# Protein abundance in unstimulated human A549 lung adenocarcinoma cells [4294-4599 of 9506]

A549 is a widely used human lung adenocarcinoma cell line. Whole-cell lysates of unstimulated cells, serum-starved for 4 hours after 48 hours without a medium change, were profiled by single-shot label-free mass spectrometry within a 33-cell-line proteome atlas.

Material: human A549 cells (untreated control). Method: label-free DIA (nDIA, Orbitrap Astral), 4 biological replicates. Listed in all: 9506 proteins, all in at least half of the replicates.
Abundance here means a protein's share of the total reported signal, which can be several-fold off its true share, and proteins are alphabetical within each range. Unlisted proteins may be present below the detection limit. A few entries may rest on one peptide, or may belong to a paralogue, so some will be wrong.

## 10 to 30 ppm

| gene name | accession | name |
| --- | --- | --- |
| AAGAB | Q6PD74 | Alpha- and gamma-adaptin-binding protein p34 |
| ABCC11 | Q96J66 | ATP-binding cassette sub-family C member 11 |
| ACSF3 | Q4G176 | Malonate--CoA ligase ACSF3, mitochondrial |
| ACSS1 | Q9NUB1 | Acetyl-coenzyme A synthetase 2-like, mitochondrial |
| ACSS2 | Q9NR19 | Acetyl-coenzyme A synthetase, cytoplasmic |
| ADAM7 | Q9H2U9 | Disintegrin and metalloproteinase domain-containing protein 7 |
| ADAMTS5 | Q9UNA0 | A disintegrin and metalloproteinase with thrombospondin motifs 5 |
| AFF4 | Q9UHB7 | AF4/FMR2 family member 4 |
| ALDH1L1 | O75891 | Cytosolic 10-formyltetrahydrofolate dehydrogenase |
| ALG9 | Q9H6U8 | Alpha-1,2-mannosyltransferase ALG9 |
| AMDHD2 | Q9Y303 | N-acetylglucosamine-6-phosphate deacetylase |
| ANAPC5 | Q9UJX4 | Anaphase-promoting complex subunit 5 |
| ANXA13 | P27216 | Annexin A13 |
| ANXA8L1 | Q5VT79 | Annexin A8-like protein 1 |
| ARHGAP5 | Q13017 | Rho GTPase-activating protein 5 |
| ARHGEF11 | O15085 | Rho guanine nucleotide exchange factor 11 |
| ARHGEF18 | A0A590UK10 | Rho guanine nucleotide exchange factor 18 |
| ARHGEF40 | Q8TER5 | Rho guanine nucleotide exchange factor 40 |
| ATE1 | O95260 | Arginyl-tRNA--protein transferase 1 |
| ATF7IP | Q6VMQ6 | Activating transcription factor 7-interacting protein 1 |
| ATG5 | Q9H1Y0 | Autophagy protein 5 |
| ATM | Q13315 | Serine-protein kinase ATM |
| ATP6V0A2 | Q9Y487 | V-type proton ATPase 116 kDa subunit a 2 |
| ATPAF2 | Q8N5M1 | ATP synthase mitochondrial F1 complex assembly factor 2 |
| AURKB | Q96GD4 | Aurora kinase B |
| BAG4 | O95429 | BAG family molecular chaperone regulator 4 |
| BAG5 | Q9UL15 | BAG family molecular chaperone regulator 5 |
| BAZ2A | Q9UIF9 | Bromodomain adjacent to zinc finger domain protein 2A |
| BCL9L | Q86UU0 | B-cell CLL/lymphoma 9-like protein |
| BET1 | O15155 | BET1 homolog |
| BST1 | Q10588 | ADP-ribosyl cyclase/cyclic ADP-ribose hydrolase 2 |
| C3orf38 | Q5JPI3 | Uncharacterized protein C3orf38 |
| C9orf78 | Q9NZ63 | Splicing factor C9orf78 |
| CACNA2D1 | P54289 | Voltage-dependent calcium channel subunit alpha-2/delta-1 |
| CARD19 | Q96LW7 | Caspase recruitment domain-containing protein 19 |
| CBLL1 | Q75N03 | E3 ubiquitin-protein ligase Hakai |
| CBX4 | O00257 | E3 SUMO-protein ligase CBX4 |
| CCDC141 | Q6ZP82 | Coiled-coil domain-containing protein 141 |
| CCDC59 | Q9P031 | Thyroid transcription factor 1-associated protein 26 |
| CCNB2 | O95067 | G2/mitotic-specific cyclin-B2 |
| CCNT1 | O60563 | Cyclin-T1 |
| CD38 | P28907 | ADP-ribosyl cyclase/cyclic ADP-ribose hydrolase 1 |
| CD81 | P60033 | CD81 antigen |
| CDKN2AIPNL | Q96HQ2 | CDKN2AIP N-terminal-like protein |
| CENPS | Q8N2Z9 | Centromere protein S |
| CETN1 | Q12798 | Centrin-1 |
| CGAS | Q8N884 | Cyclic GMP-AMP synthase |
| CHAC2 | Q8WUX2 | Glutathione-specific gamma-glutamylcyclotransferase 2 |
| CHCHD1 | Q96BP2 | Small ribosomal subunit protein mS37 |
| CHD7 | Q9P2D1 | Chromodomain-helicase-DNA-binding protein 7 |
| CHEK1 | O14757 | Serine/threonine-protein kinase Chk1 |
| CHID1 | Q9BWS9 | Chitinase domain-containing protein 1 |
| CMC2 | Q9NRP2 | COX assembly mitochondrial protein 2 homolog |
| CNOT11 | Q9UKZ1 | CCR4-NOT transcription complex subunit 11 |
| COG8 | Q96MW5 | Conserved oligomeric Golgi complex subunit 8 |
| COL18A1 | P39060 | Collagen alpha-1(XVIII) chain |
| COPRS | Q9NQ92 | Coordinator of PRMT5 and differentiation stimulator |
| COQ6 | Q9Y2Z9 | Ubiquinone biosynthesis monooxygenase COQ6, mitochondrial |
| COQ8B | Q96D53 | Atypical kinase COQ8B, mitochondrial |
| CROCC | Q5TZA2 | Rootletin |
| CST3 | P01034 | Cystatin-C |
| CTU2 | Q2VPK5 | Cytoplasmic tRNA 2-thiolation protein 2 |
| CWC27 | Q6UX04 | Spliceosome-associated protein CWC27 homolog |
| CYSTM1 | Q9H1C7 | Cysteine-rich and transmembrane domain-containing protein 1 |
| DGUOK | Q16854 | Deoxyguanosine kinase, mitochondrial |
| DMAP1 | Q9NPF5 | DNA methyltransferase 1-associated protein 1 |
| ECD | O95905 | Protein ecdysoneless homolog |
| ECE1 | P42892 | Endothelin-converting enzyme 1 |
| ELMO1 | Q92556 | Engulfment and cell motility protein 1 |
| ELOA | Q14241 | Elongin-A |
| ENDOD1 | O94919 | Endonuclease domain-containing 1 protein |
| EOGT | Q5NDL2 | EGF domain-specific O-linked N-acetylglucosamine transferase |
| EPHB4 | P54760 | Ephrin type-B receptor 4 |
| ERCC4 | Q92889 | DNA repair endonuclease XPF |
| ERI3 | O43414 | ERI1 exoribonuclease 3 |
| FAM120C | Q9NX05 | Constitutive coactivator of PPAR-gamma-like protein 2 |
| FAM32A | Q9Y421 | Protein FAM32A |
| FLVCR1 | Q9Y5Y0 | Choline/ethanolamine transporter FLVCR1 |
| FMNL1 | O95466 | Formin-like protein 1 |
| FNBP1L | Q5T0N5 | Formin-binding protein 1-like |
| FNBP4 | Q8N3X1 | Formin-binding protein 4 |
| FUCA1 | P04066 | Tissue alpha-L-fucosidase |
| GAMT | Q14353 | Guanidinoacetate N-methyltransferase |
| GATB | O75879 | Glutamyl-tRNA(Gln) amidotransferase subunit B, mitochondrial |
| GGA1 | Q9UJY5 | ADP-ribosylation factor-binding protein GGA1 |
| GINS1 | Q14691 | DNA replication complex GINS protein PSF1 |
| GLE1 | Q53GS7 | mRNA export factor GLE1 |
| GNG10 | P50151 | Guanine nucleotide-binding protein G(I)/G(S)/G(O) subunit gamma-10 |
| GOLGA1 | Q92805 | Golgin subfamily A member 1 |
| GPALPP1 | Q8IXQ4 | GPALPP motifs-containing protein 1 |
| GPATCH11 | Q8N954 | G patch domain-containing protein 11 |
| GPR107 | Q5VW38 | Protein GPR107 |
| GPX2 | P18283 | Glutathione peroxidase 2 |
| GTF2E2 | P29084 | Transcription initiation factor IIE subunit beta |
| HAUS4 | Q9H6D7 | HAUS augmin-like complex subunit 4 |
| HDAC3 | O15379 | Histone deacetylase 3 |
| HDDC3 | Q8N4P3 | Guanosine-3',5'-bis(diphosphate) 3'-pyrophosphohydrolase MESH1 |
| HDHD2 | Q9H0R4 | Haloacid dehalogenase-like hydrolase domain-containing protein 2 |
| HS2ST1 | Q7LGA3 | Heparan sulfate 2-O-sulfotransferase 1 |
| ICMT | O60725 | Protein-S-isoprenylcysteine O-methyltransferase |
| IFI35 | P80217 | Interferon-induced 35 kDa protein |
| IFT74 | Q96LB3 | Intraflagellar transport protein 74 homolog |
| IGSF3 | O75054 | Immunoglobulin superfamily member 3 |
| INPPL1 | O15357 | Phosphatidylinositol 3,4,5-trisphosphate 5-phosphatase 2 |
| INTS6 | Q9UL03 | Integrator complex subunit 6 |
| INTS8 | Q75QN2 | Integrator complex subunit 8 |
| IRAK1 | P51617 | Interleukin-1 receptor-associated kinase 1 |
| IRF2BP1 | Q8IU81 | Interferon regulatory factor 2-binding protein 1 |
| ISCA2 | Q86U28 | Iron-sulfur cluster assembly 2 homolog, mitochondrial |
| ITCH | Q96J02 | E3 ubiquitin-protein ligase Itchy homolog |
| KAT7 | O95251 | Histone acetyltransferase KAT7 |
| KIAA0319L | Q8IZA0 | Dyslexia-associated protein KIAA0319-like protein |
| KIAA1217 | Q5T5P2 | Sickle tail protein homolog |
| KIF15 | Q9NS87 | Kinesin-like protein KIF15 |
| KIF3B | O15066 | Kinesin-like protein KIF3B |
| KLHDC4 | Q8TBB5 | Kelch domain-containing protein 4 |
| LLGL1 | Q15334 | Lethal(2) giant larvae protein homolog 1 |
| LLGL2 | Q6P1M3 | LLGL scribble cell polarity complex component 2 |
| LPCAT2 | Q7L5N7 | Lysophosphatidylcholine acyltransferase 2 |
| LPCAT4 | Q643R3 | Lysophospholipid acyltransferase LPCAT4 |
| LRRC8A | Q8IWT6 | Volume-regulated anion channel subunit LRRC8A |
| LSM14B | Q9BX40 | Protein LSM14 homolog B |
| MAOB | P27338 | Amine oxidase [flavin-containing] B |
| MARK2 | Q7KZI7 | Serine/threonine-protein kinase MARK2 |
| MARS2 | Q96GW9 | Methionine--tRNA ligase, mitochondrial |
| MDC1 | Q14676 | Mediator of DNA damage checkpoint protein 1 |
| MED13L | Q71F56 | Mediator of RNA polymerase II transcription subunit 13-like |
| MED14 | O60244 | Mediator of RNA polymerase II transcription subunit 14 |
| MED20 | Q9H944 | Mediator of RNA polymerase II transcription subunit 20 |
| METTL5 | Q9NRN9 | rRNA N(6)-adenosine-methyltransferase METTL5 |
| MFSD10 | Q14728 | Major facilitator superfamily domain-containing protein 10 |
| MIA2 | Q96PC5 | Melanoma inhibitory activity protein 2 |
| MICAL1 | Q8TDZ2 | [F-actin]-monooxygenase MICAL1 |
| MICAL2 | O94851 | [F-actin]-monooxygenase MICAL2 |
| MICOS13 | Q5XKP0 | MICOS complex subunit MIC13 |
| MIER1 | Q8N108 | Mesoderm induction early response protein 1 |
| MLPH | Q9BV36 | Melanophilin |
| MMS22L | Q6ZRQ5 | Protein MMS22-like |
| MORF4L1 | Q9UBU8 | Mortality factor 4-like protein 1 |
| MPHOSPH8 | Q99549 | M-phase phosphoprotein 8 |
| MRFAP1 | Q9Y605 | MORF4 family-associated protein 1 |
| MRPL30 | Q8TCC3 | Large ribosomal subunit protein uL30m |
| MRPS12 | O15235 | Small ribosomal subunit protein uS12m |
| MRPS21 | P82921 | Small ribosomal subunit protein bS21m |
| MRTFB | Q9ULH7 | Myocardin-related transcription factor B |
| MT-ND1 | P03886 | NADH-ubiquinone oxidoreductase chain 1 |
| MTUS1 | Q9ULD2 | Microtubule-associated tumor suppressor 1 |
| MVK | Q03426 | Mevalonate kinase |
| MXRA7 | P84157 | Matrix-remodeling-associated protein 7 |
| MYCBP2 | O75592 | E3 ubiquitin-protein ligase MYCBP2 |
| MYH1 | P12882 | Myosin-1 |
| MZT2B | Q6NZ67 | Mitotic-spindle organizing protein 2B |
| NDUFA1 | O15239 | NADH dehydrogenase [ubiquinone] 1 alpha subcomplex subunit 1 |
| NECAP1 | Q8NC96 | Adaptin ear-binding coat-associated protein 1 |
| NEU1 | Q99519 | Sialidase-1 |
| NFATC2IP | Q8NCF5 | NFATC2-interacting protein |
| NFIB | O00712 | Nuclear factor 1 B-type |
| NFYA | P23511 | Nuclear transcription factor Y subunit alpha |
| NKAP | Q8N5F7 | NF-kappa-B-activating protein |
| NMRAL1 | Q9HBL8 | NmrA-like family domain-containing protein 1 |
| NOL4L | Q96MY1 | Nucleolar protein 4-like |
| NOM1 | Q5C9Z4 | Nucleolar MIF4G domain-containing protein 1 |
| NPC1 | O15118 | NPC intracellular cholesterol transporter 1 |
| NR2C2AP | Q86WQ0 | Nuclear receptor 2C2-associated protein |
| NR2F2 | P24468 | COUP transcription factor 2 |
| NRM | Q8IXM6 | Nurim |
| NUDCD3 | Q8IVD9 | NudC domain-containing protein 3 |
| NUDT10 | Q8NFP7 | Diphosphoinositol polyphosphate phosphohydrolase 3-alpha |
| NUP42 | O15504 | Nucleoporin NUP42 |
| ORC5 | O43913 | Origin recognition complex subunit 5 |
| OS9 | Q13438 | Protein OS-9 |
| PALM | O75781 | Paralemmin-1 |
| PALS1 | Q8N3R9 | Protein PALS1 |
| PANK4 | Q9NVE7 | 4'-phosphopantetheine phosphatase |
| PARPBP | Q9NWS1 | PCNA-interacting partner |
| PCCA | P05165 | Propionyl-CoA carboxylase alpha chain, mitochondrial |
| PCLAF | Q15004 | PCNA-associated factor |
| PDCL | Q13371 | Phosducin-like protein |
| PDXP | Q96GD0 | Chronophin |
| PEX1 | O43933 | Peroxisomal ATPase PEX1 |
| PEX3 | P56589 | Peroxisomal biogenesis factor 3 |
| PHC3 | Q8NDX5 | Polyhomeotic-like protein 3 |
| PHF23 | Q9BUL5 | PHD finger protein 23 |
| PHF3 | Q92576 | PHD finger protein 3 |
| PIGO | Q8TEQ8 | GPI ethanolamine phosphate transferase 3, catalytic subunit |
| PKP4 | Q99569 | Plakophilin-4 |
| PM20D2 | Q8IYS1 | Xaa-Arg dipeptidase |
| PMS2 | P54278 | Mismatch repair endonuclease PMS2 |
| POGLUT2 | Q6UW63 | Protein O-glucosyltransferase 2 |
| POLR2I | P36954 | DNA-directed RNA polymerase II subunit RPB9 |
| POLR3B | Q9NW08 | DNA-directed RNA polymerase III subunit RPC2 |
| POU2F1 | P14859 | POU domain, class 2, transcription factor 1 |
| PPIL2 | Q13356 | RING-type E3 ubiquitin-protein ligase PPIL2 |
| PPP1R9A | Q9ULJ8 | Neurabin-1 |
| PRAG1 | Q86YV5 | Inactive tyrosine-protein kinase PRAG1 |
| PRDX2 | P32119 | Peroxiredoxin-2 |
| PROSER2 | Q86WR7 | Proline and serine-rich protein 2 |
| PRUNE1 | Q86TP1 | Exopolyphosphatase PRUNE1 |
| PTCD1 | O75127 | Pentatricopeptide repeat-containing protein 1, mitochondrial |
| PTGR3 | Q8N4Q0 | Prostaglandin reductase 3 |
| RAB43 | Q86YS6 | Ras-related protein Rab-43 |
| RABEP1 | Q15276 | Rab GTPase-binding effector protein 1 |
| RABEPK | Q7Z6M1 | Rab9 effector protein with kelch motifs |
| RAI1 | Q7Z5J4 | Retinoic acid-induced protein 1 |
| RANBP6 | O60518 | Ran-binding protein 6 |
| RAP1A | P62834 | Ras-related protein Rap-1A |
| RBM5 | P52756 | RNA-binding protein 5 |
| RHPN2 | Q8IUC4 | Rhophilin-2 |
| RILPL1 | Q5EBL4 | RILP-like protein 1 |
| RNF126 | Q9BV68 | E3 ubiquitin-protein ligase RNF126 |
| RNF25 | Q96BH1 | E3 ubiquitin-protein ligase RNF25 |
| RRAGD | Q9NQL2 | Ras-related GTP-binding protein D |
| RRM2B | Q7LG56 | Ribonucleoside-diphosphate reductase subunit M2 B |
| RUSF1 | Q96GQ5 | RUS family member 1 |
| RWDD1 | Q9H446 | RWD domain-containing protein 1 |
| RXRA | P19793 | Retinoic acid receptor RXR-alpha |
| SAMD1 | Q6SPF0 | Sterile alpha motif domain-containing protein 1 |
| SCFD2 | Q8WU76 | Sec1 family domain-containing protein 2 |
| SCML2 | Q9UQR0 | Sex comb on midleg-like protein 2 |
| SDE2 | Q6IQ49 | Splicing regulator SDE2 |
| SEMA4C | Q9C0C4 | Semaphorin-4C |
| SEPHS2 | Q99611 | Selenide, water dikinase 2 |
| SERF2 | P84101 | Small EDRK-rich factor 2 |
| SFSWAP | Q12872 | Splicing factor, suppressor of white-apricot homolog |
| SFT2D2 | O95562 | Vesicle transport protein SFT2B |
| SHARPIN | Q9H0F6 | Sharpin |
| SLC12A5 | Q9H2X9 | Solute carrier family 12 member 5 |
| SLC25A19 | Q9HC21 | Mitochondrial thiamine pyrophosphate carrier |
| SLC30A5 | Q8TAD4 | Proton-coupled zinc antiporter SLC30A5 |
| SLC38A1 | Q9H2H9 | Sodium-coupled neutral amino acid symporter 1 |
| SLC38A2 | Q96QD8 | Sodium-coupled neutral amino acid symporter 2 |
| SLC39A10 | Q9ULF5 | Zinc transporter ZIP10 |
| SLC6A8 | P48029 | Sodium- and chloride-dependent creatine transporter 1 |
| SMARCD1 | Q96GM5 | SWI/SNF-related matrix-associated actin-dependent regulator of chromatin subfamily D member 1 |
| SMC5 | Q8IY18 | Structural maintenance of chromosomes protein 5 |
| SOS1 | Q07889 | Son of sevenless homolog 1 |
| SRBD1 | Q8N5C6 | S1 RNA-binding domain-containing protein 1 |
| SRGAP2 | O75044 | SLIT-ROBO Rho GTPase-activating protein 2 |
| SRR | Q9GZT4 | Serine racemase |
| SSH3 | Q8TE77 | Protein phosphatase Slingshot homolog 3 |
| SSNA1 | O43805 | Microtubule nucleation factor SSNA1 |
| ST6GAL2 | Q96JF0 | Beta-galactoside alpha-2,6-sialyltransferase 2 |
| STAT5B | P51692 | Signal transducer and activator of transcription 5B |
| STX17 | P56962 | Syntaxin-17 |
| STX6 | O43752 | Syntaxin-6 |
| STXBP4 | Q6ZWJ1 | Syntaxin-binding protein 4 |
| SULT1A1 | P50225 | Sulfotransferase 1A1 |
| SUN2 | Q9UH99 | SUN domain-containing protein 2 |
| SURF2 | Q15527 | Surfeit locus protein 2 |
| SYNJ2 | O15056 | Synaptojanin-2 |
| SYNPO | Q8N3V7 | Synaptopodin |
| SYNRG | Q9UMZ2 | Synergin gamma |
| TAB1 | Q15750 | TGF-beta-activated kinase 1 and MAP3K7-binding protein 1 |
| TBC1D24 | Q9ULP9 | TBC1 domain family member 24 |
| TBCC | Q15814 | Tubulin-specific chaperone C |
| TBP | P20226 | TATA-box-binding protein |
| TDRD15 | B5MCY1 | Tudor domain-containing protein 15 |
| TENM3 | Q9P273 | Teneurin-3 |
| TERF2IP | Q9NYB0 | Telomeric repeat-binding factor 2-interacting protein 1 |
| TGFB1I1 | O43294 | Transforming growth factor beta-1-induced transcript 1 protein |
| THG1L | Q9NWX6 | Probable tRNA(His) guanylyltransferase |
| THNSL1 | Q8IYQ7 | Threonine synthase-like 1 |
| TIMM22 | Q9Y584 | Mitochondrial import inner membrane translocase subunit Tim22 |
| TM4SF1 | P30408 | Transmembrane 4 L6 family member 1 |
| TM9SF1 | O15321 | Transmembrane 9 superfamily member 1 |
| TMED1 | Q13445 | Transmembrane emp24 domain-containing protein 1 |
| TMEM177 | Q53S58 | Transmembrane protein 177 |
| TMUB2 | Q71RG4 | Transmembrane and ubiquitin-like domain-containing protein 2 |
| TOM1 | O60784 | Target of Myb1 membrane trafficking protein |
| TONSL | Q96HA7 | Tonsoku-like protein |
| TPRKB | Q9Y3C4 | EKC/KEOPS complex subunit TPRKB |
| TRAPPC12 | Q8WVT3 | Trafficking protein particle complex subunit 12 |
| TRAPPC2L | Q9UL33 | Trafficking protein particle complex subunit 2-like protein |
| TRIM26 | Q12899 | Tripartite motif-containing protein 26 |
| TRMT2A | Q8IZ69 | tRNA (uracil-5-)-methyltransferase homolog A |
| TRMT61B | Q9BVS5 | tRNA (adenine(58)-N(1))-methyltransferase, mitochondrial |
| TRUB2 | O95900 | Pseudouridylate synthase TRUB2, mitochondrial |
| TXN2 | Q99757 | Thioredoxin, mitochondrial |
| TXNL4A | P83876 | Thioredoxin-like protein 4A |
| UBAC1 | Q9BSL1 | Ubiquitin-associated domain-containing protein 1 |
| UBAP1 | Q9NZ09 | Ubiquitin-associated protein 1 |
| UBE2A | P49459 | Ubiquitin-conjugating enzyme E2 A |
| UBE2E1 | P51965 | Ubiquitin-conjugating enzyme E2 E1 |
| UPF3B | Q9BZI7 | Regulator of nonsense transcripts 3B |
| UQCC5 | Q8WVI0 | Ubiquinol-cytochrome c reductase complex assembly factor 5 |
| USE1 | Q9NZ43 | Vesicle transport protein USE1 |
| USP22 | Q9UPT9 | Ubiquitin carboxyl-terminal hydrolase 22 |
| VCAN | P13611 | Versican core protein |
| VPS11 | Q9H270 | Vacuolar protein sorting-associated protein 11 homolog |
| VPS33A | Q96AX1 | Vacuolar protein sorting-associated protein 33A |
| VPS53 | Q5VIR6 | Vacuolar protein sorting-associated protein 53 homolog |
| VTI1A | Q96AJ9 | Vesicle transport through interaction with t-SNAREs homolog 1A |
| WDR73 | Q6P4I2 | Integrator complex assembly factor WDR73 |
| WDR91 | A4D1P6 | WD repeat-containing protein 91 |
| WTAP | Q15007 | Pre-mRNA-splicing regulator WTAP |
| WWP1 | Q9H0M0 | NEDD4-like E3 ubiquitin-protein ligase WWP1 |
| XRCC4 | Q13426 | DNA repair protein XRCC4 |
| YTHDF1 | Q9BYJ9 | YTH domain-containing family protein 1 |
| ZC3H13 | Q5T200 | Zinc finger CCCH domain-containing protein 13 |
| ZC3H7A | Q8IWR0 | Zinc finger CCCH domain-containing protein 7A |
| ZC3HC1 | Q86WB0 | Zinc finger C3HC-type protein 1 |
| ZFP91 | Q96JP5 | E3 ubiquitin-protein ligase ZFP91 |
| ZFY | P08048 | Zinc finger Y-chromosomal protein |
| ZNF568 | Q3ZCX4 | Zinc finger protein 568 |
| ZNF593 | O00488 | Zinc finger protein 593 |
| ZWILCH | Q9H900 | Protein zwilch homolog |